== Danio rerio mrps30 39S ribosomal protein S30, mitochondrial [A3KP99] ==

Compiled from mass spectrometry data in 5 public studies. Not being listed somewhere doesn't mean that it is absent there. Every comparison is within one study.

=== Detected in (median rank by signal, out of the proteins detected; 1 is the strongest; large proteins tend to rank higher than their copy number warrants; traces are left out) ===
- PAC2 cells; #1500 of 6400 (1 study)
- ventricle; #2300 of 5000 (1 study)
- atrium; #2900 of 5300 (1 study)
- larval trunk; #3300 of 5700 (1 study)
- larva; #3400 of 6000 (1 study)
- liver; #3300 of 5200 (1 study)

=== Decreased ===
- zebrafish PAC2 embryonic cell line cultured cells | day 28 (late stationary phase) vs day 4 (early exponential phase) | 1.8× (n=3)
- zebrafish PAC2 embryonic cell line cultured cells | day 18 (early stationary phase) vs day 7 (mid-exponential phase) | 1.9× (n=3)